**LRCH3 (DISP complex protein LRCH3) in Homo sapiens [Q96II8] (entries 1 to 204 of 409)**

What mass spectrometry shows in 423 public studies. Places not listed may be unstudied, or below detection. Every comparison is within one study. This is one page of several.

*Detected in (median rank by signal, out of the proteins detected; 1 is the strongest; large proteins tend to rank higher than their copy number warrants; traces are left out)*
- lung microvascular endothelial cells | rank 450 of 4600 (1 study)
- iPSC-derived midbrain progenitor cells | rank 850 of 6700 (1 study)
- TIG-3 cells | rank 1500 of 6700 (1 study)
- K029A cells | rank 1600 of 6600 (1 study)
- 1321N1 cells | rank 2300 of 11000 (1 study)
- KYSE-270 cells | rank 2000 of 8300 (1 study)
- SCaBER cells | rank 1600 of 5400 (1 study)
- SEM cells | rank 2000 of 8100 (1 study)
- fibroblasts (Homo sapiens with Murine respirovirus) | rank 2000 of 7300 (1 study)
- KBM-7 cells | rank 2000 of 7500 (1 study)
- LM2 cells | rank 2000 of 7400 (1 study)
- AMO-1 cells | rank 1700 of 5300 (1 study)
- mature monocyte-derived dendritic cells (Homo sapiens with human herpesvirus 1) | rank 1500 of 3800 (1 study)
- UM-UC-3 cells | rank 1600 of 4100 (2 studies, 1300 to 1800)
- foreskin fibroblasts | rank 2200 of 7200 (1 study)
- SNU-423 cells | rank 2100 of 6600 (1 study)
- UPMM2 cells | rank 1400 of 3000 (1 study)
- OVCAR-8 cells | rank 2100 of 6300 (2 studies, 540 to 3700)
- RC-K8 cells | rank 2400 of 7800 (1 study)
- THP-1 macrophages (Homo sapiens with Vaccinia virus) | rank 2300 of 7200 (1 study)
- CD8+ CAR-T cells | rank 2100 of 6400 (1 study)
- Burkitt lymphoma tumor | rank 1900 of 4900 (1 study)
- CD34+ hematopoietic stem/progenitor cells | rank 2200 of 7000 (1 study)
- cultured breast cell line | rank 2300 of 6900 (1 study)
- UPMM3 cells | rank 1600 of 3200 (1 study)
- mature monocyte-derived dendritic cells | rank 1700 of 3800 (1 study)
- RS4;11 cells | rank 2200 of 5800 (1 study)
- embryoid bodies | rank 2400 of 7200 (1 study)
- D283 Med cells | rank 2800 of 9600 (1 study)
- OCI-AML2 cells | rank 2200 of 6100 (1 study)
- SET-2 cells | rank 2200 of 5900 (1 study)
- RT-112 cells | rank 1500 of 2600 (1 study)
- monocyte-derived mature dendritic cells (Homo sapiens with Human alphaherpesvirus 1) | rank 1800 of 3900 (1 study)
- H4 cells | rank 2100 of 5100 (1 study)
- COR-L24 cells | rank 2700 of 8500 (1 study)
- giant cell tumor of bone cells | rank 2500 of 7000 (1 study)
- chronic lymphocytic leukemia cells | rank 1800 of 3800 (3 studies, 1500 to 2600)
- UT-7 cells | rank 2300 of 5900 (1 study)
- OCI-AML3 cells | rank 2400 of 6000 (1 study)
- naive T cells | rank 2200 of 5400 (1 study)
- hESC-derived organoids | rank 2600 of 7200 (1 study)
- kidney tubular epithelial cells | rank 2900 of 9200 (1 study)
- MM6 cells | rank 2400 of 5900 (1 study)
- MEL202 R625G-DEG cells | rank 2700 of 7900 (1 study)
- sputum | rank 1600 of 2600 (1 study)
- brain endothelial cells | rank 2900 of 8500 (1 study)
- osteosarcoma cells | rank 2600 of 7100 (1 study)
- lung endothelial cells | rank 2900 of 8500 (1 study)
- OCI-AML5 cells | rank 2400 of 5900 (1 study)
- Hep3B2.1-7 cells | rank 2600 of 6600 (1 study)
- OCI-Ly1 cells | rank 2900 of 7900 (1 study)
- EOL-1 cells | rank 2500 of 5900 (1 study)
- SIG-M5 cells | rank 2500 of 5800 (1 study)
- kidney endothelial cells | rank 3000 of 8500 (1 study)
- dermal lymphatic endothelial cells | rank 2200 of 4600 (1 study)
- Mono-Mac-6 cells | rank 2500 of 6000 (1 study)
- A-498 cells | rank 2800 of 7400 (1 study)
- NCI-H1568 cells | rank 2800 of 7200 (1 study)
- memory T cells | rank 2500 of 5500 (1 study)
- SK-MEL-28 cells | rank 3500 of 11000 (1 study)
- ML-2 cells | rank 2600 of 5800 (1 study)
- blood outgrowth endothelial cells | rank 3100 of 8300 (1 study)
- mesangial cells | rank 2800 of 6800 (1 study)
- monocyte-derived mature dendritic cells | rank 2100 of 3900 (1 study)
- cancer-associated fibroblasts | rank 2800 of 6700 (2 studies, 2100 to 3500)
- HSMM-C3 cells | rank 2200 of 4100 (1 study)
- HFFF-TERT fibroblasts (Homo sapiens with human cytomegalovirus) | rank 2600 of 5800 (1 study)
- MOLM-13 cells | rank 3000 of 7600 (2 studies, 2300 to 3600)
- testis | rank 2600 of 5700 (1 study)
- SD-1 cells | rank 2600 of 5700 (1 study)
- bone marrow mesenchymal stem cells | rank 2900 of 7100 (1 study)
- NCI-H929 cells | rank 3200 of 8500 (1 study)
- aortic endothelial cells | rank 3200 of 8600 (1 study)
- fibroblasts (Homo sapiens with human cytomegalovirus) | rank 2800 of 6600 (1 study)
- SaOS-2 cells | rank 2500 of 5400 (2 studies, 2500 to 2600)
- NB4 cells | rank 2700 of 6000 (1 study)
- SK-N-SH cells (Homo sapiens with Severe acute respiratory syndrome coronavirus 2) | rank 2400 of 4600 (1 study)
- iPSC-derived macrophages | rank 3400 of 9100 (1 study)
- cancer cell lines | rank 2900 of 6900 (2 studies, 2900 to 3000)
- tonsil | rank 2500 of 5000 (1 study)
- KG-1 cells | rank 2800 of 6000 (1 study)
- AML cells | rank 2800 of 6200 (2 studies, 1100 to 4500)
- germinal vesicle oocytes | rank 2800 of 6000 (1 study)
- fibroblasts | rank 3100 of 7300 (3 studies, 2000 to 3300)
- THP-1 macrophages | rank 2700 of 5500 (5 studies, 480 to 3900)
- peripheral blood leukocytes | rank 2300 of 4100 (1 study)
- peripheral blood mononuclear cells | rank 2800 of 6100 (4 studies, 1600 to 3400)
- HFFF-TERT fibroblasts (Homo sapiens with Vaccinia virus) | rank 3000 of 6900 (2 studies, 2400 to 3700)
- MM.1S cells | rank 2800 of 5900 (7 studies, 1000 to 4000)
- lentoid bodies | rank 3400 of 8700 (1 study)
- PLB-985 cells | rank 2800 of 5900 (1 study)
- HFFF-TERT fibroblasts | rank 3100 of 6900 (2 studies, 2500 to 3600)
- THP-1 cells | rank 2900 of 6100 (7 studies, 2000 to 3900)
- HT-1080 cells | rank 3400 of 8500 (2 studies, 2700 to 4100)
- cardiac endothelial cells | rank 3400 of 8400 (1 study)
- hTERT RPE-1 cells | rank 3300 of 7800 (2 studies, 2800 to 3800)
- aortic smooth muscle cells | rank 2700 of 5300 (1 study)
- cultured adipocytes | rank 2900 of 6000 (1 study)
- SKM-1 cells | rank 2900 of 6000 (1 study)
- BJ-5ta cells | rank 3000 of 6400 (1 study)
- PANC-1 cells | rank 3200 of 7200 (4 studies, 2600 to 4200)
- mesenchymal stem cells | rank 3100 of 6900 (2 studies, 2300 to 3900)
- lymphoma cell lines | rank 3600 of 9100 (1 study)
- liver endothelial cells | rank 3500 of 8400 (1 study)
- endothelial colony forming cells | rank 3400 of 8300 (1 study)
- KG-1a cells | rank 2900 of 6000 (1 study)
- Kasumi-1 cells | rank 2700 of 5000 (2 studies, 2600 to 2800)
- HFFF-TERT fibroblasts (Homo sapiens with Human betaherpesvirus 5) | rank 3200 of 7000 (2 studies, 2900 to 3400)
- induced regulatory T cells | rank 2300 of 3500 (1 study)
- pancreatic stellate cells | rank 2500 of 4200 (1 study)
- HL-60 cells | rank 2900 of 5800 (2 studies, 2400 to 3400)
- MRC-5 cells (Homo sapiens with Simian adenovirus Y25 with Severe acute respiratory syndrome coronavirus 2) | rank 3000 of 5900 (1 study)
- 1BR3-hTERT cells | rank 3300 of 7400 (1 study)
- T cells | rank 2700 of 4800 (2 studies, 2200 to 3100)
- ME-1 cells | rank 2900 of 5800 (1 study)
- SUM159PT cells | rank 3200 of 6800 (2 studies, 2500 to 3900)
- MRC-5 cells | rank 3000 of 5900 (1 study)
- dermal fibroblasts | rank 3000 of 5800 (6 studies, 2200 to 3600)
- skin fibroblasts | rank 3200 of 6500 (2 studies, 2600 to 3700)
- Hs 578T cells | rank 2900 of 5600 (2 studies, 2100 to 3700)
- bronchial epithelial cells (Homo sapiens with Severe acute respiratory syndrome coronavirus 2) | rank 2900 of 5400 (1 study)
- U-87 MG cells | rank 3500 of 7900 (2 studies, 3400 to 3500)
- Mast97 cells | rank 3700 of 8700 (1 study)
- PL-21 cells | rank 3000 of 5700 (1 study)
- MDA-MB-468 cells | rank 4100 of 11000 (1 study)
- HaCaT cells (Homo sapiens with Human alphaherpesvirus 1) | rank 3200 of 6600 (1 study)
- MD55A3 cells | rank 3500 of 7700 (1 study)
- luminal progenitor cells | rank 3000 of 5800 (1 study)
- Huh7 cells (Homo sapiens with SARS coronavirus) | rank 3200 of 6500 (1 study)
- U2OS cells | rank 3400 of 7400 (9 studies, middle half 3000 to 4200)
- bronchial epithelial cells (Homo sapiens with Severe acute respiratory syndrome-related coronavirus) | rank 3000 of 5400 (1 study)
- activated CD4+ T cells | rank 2400 of 3400 (1 study)
- K562 cells | rank 3400 of 7000 (14 studies, middle half 3000 to 4200)
- subcutaneous adipose tissue | rank 2500 of 3900 (1 study)
- CD4+CCR6+ T cells | rank 2900 of 5000 (1 study)
- HEL92.1.7 cells | rank 3100 of 5800 (1 study)
- ARPE-19 cells | rank 3700 of 8300 (1 study)
- bronchial epithelial cells | rank 3000 of 5500 (1 study)
- GAMG cells | rank 3400 of 7000 (2 studies, 3400 to 3500)
- AC16 cells (Homo sapiens with Severe acute respiratory syndrome coronavirus 2) | rank 2700 of 4400 (1 study)
- PC-3 cells | rank 3600 of 7500 (5 studies, 3300 to 4400)
- RD cells | rank 3600 of 7700 (2 studies, 3400 to 3800)
- glioblastoma cells | rank 3900 of 8700 (2 studies, 3500 to 4200)
- monocyte-derived macrophages | rank 3100 of 5700 (3 studies, 3000 to 3200)
- MelJuSo cells | rank 3400 of 6700 (1 study)
- MCF10A cells | rank 3600 of 7300 (4 studies, 2700 to 5300)
- A2780 cells | rank 3600 of 7600 (2 studies, 3000 to 4200)
- NT2-D1 cells | rank 2900 of 4800 (1 study)
- HFFF2 cells | rank 3400 of 6700 (1 study)
- LX-2 cells | rank 3600 of 7300 (2 studies, 3400 to 3800)
- DU145 cells | rank 3300 of 6200 (2 studies, 2600 to 4000)
- Panc 10.05 cells | rank 3100 of 5500 (1 study)
- SH-SY5Y cells | rank 3800 of 8000 (10 studies, middle half 3400 to 4500)
- LP-1 cells | rank 3800 of 8100 (1 study)
- mobilized peripheral blood CD34+ cells | rank 3900 of 8300 (1 study)
- T-ALL cells | rank 3700 of 7500 (1 study)
- 22Rv1 cells | rank 3600 of 7000 (2 studies, 2700 to 4400)
- pancreatic cancer cells | rank 3600 of 7000 (2 studies, 2800 to 4300)
- peripheral blood leukemia cells | rank 3200 of 5600 (3 studies, 2800 to 3800)
- RKO cells | rank 3600 of 7100 (4 studies, 2800 to 3900)
- MOLT-4 cells | rank 3200 of 5600 (2 studies, 2200 to 4200)
- osteoblasts | rank 3600 of 7100 (1 study)
- BT-20 cells | rank 3900 of 8100 (1 study)
- HUVEC | rank 3800 of 7500 (4 studies, 3000 to 4100)
- MDA-MB-231 cells | rank 3500 of 6400 (13 studies, middle half 2800 to 4200)
- A431 cells | rank 3900 of 8000 (2 studies, 2600 to 5200)
- BT-549 cells | rank 3700 of 7200 (2 studies, 3500 to 3900)
- MIA PaCa-2 cells | rank 3400 of 6100 (7 studies, 1900 to 3800)
- RH36 cells | rank 2900 of 4300 (1 study)
- OV81.2 cells | rank 3700 of 7200 (1 study)
- HCT116 cells | rank 3600 of 6700 (15 studies, middle half 3400 to 3900)
- colon | rank 3400 of 5800 (2 studies, 3000 to 3800)
- dermal microvascular endothelial cells | rank 3600 of 6700 (2 studies, 2500 to 4700)
- brain microvascular endothelial cells | rank 3200 of 5100 (4 studies, 2400 to 4000)
- iPSC-derived astrocytes (Homo sapiens with JC polyomavirus) | rank 3900 of 7600 (1 study)
- SK-MEL-147 cells | rank 4000 of 8000 (1 study)
- thoracic aorta | rank 3700 of 6800 (1 study)
- iPSC-derived cardiac cells | rank 3700 of 6800 (1 study)
- induced pluripotent stem cells | rank 4000 of 7900 (8 studies, middle half 3500 to 4100)
- endothelial cells | rank 3000 of 4300 (1 study)
- LS180 cells | rank 4700 of 11000 (1 study)
- dental pulp stem cells | rank 3000 of 4400 (1 study)
- SK-N-BE(2) cells | rank 3900 of 7600 (1 study)
- Merkel cell carcinoma xenograft tumor (Homo sapiens with Mus musculus) | rank 4700 of 11000 (1 study)
- iPSC-derived retinal pigment epithelium | rank 4000 of 7600 (1 study)
- umbilical vein endothelial cells | rank 3600 of 6200 (2 studies)
- fibroblasts (Homo sapiens with Human betaherpesvirus 5) | rank 3800 of 6900 (1 study)
- bronchoalveolar lavage fluid | rank 3100 of 4600 (1 study)
- synovial fibroblasts | rank 3500 of 6000 (1 study)
- BLM cells | rank 4000 of 7700 (1 study)
- Flp-In T-REx 293 cells | rank 4200 of 8300 (1 study)
- SNU-C5 cells (Homo sapiens with Escherichia coli) | rank 4400 of 9100 (1 study)
- bone marrow mesenchymal stromal cells | rank 3500 of 5800 (1 study)
- renal proximal tubular epithelial cells | rank 3700 of 6400 (1 study)
- OECM-1 cells | rank 3800 of 6700 (1 study)
- organotypic epidermis | rank 3800 of 6700 (1 study)
- differentiated neural progenitor cells | rank 3600 of 5900 (1 study)
- HEK293 cells | rank 4000 of 7300 (18 studies, middle half 3600 to 4900)
- iPSC-derived cardiomyocytes | rank 4400 of 8800 (2 studies, 4200 to 4500)
- WM239A cells | rank 4000 of 7200 (1 study)
- U251 cells | rank 3800 of 6600 (2 studies, 2700 to 4900)
- HEK293T cells | rank 4100 of 7700 (12 studies, middle half 3300 to 4800)
- neural stem cells | rank 4300 of 8400 (2 studies, 3400 to 5300)
- renal proximal tubular epithelial cells (Homo sapiens with BK polyomavirus) | rank 3800 of 6400 (1 study)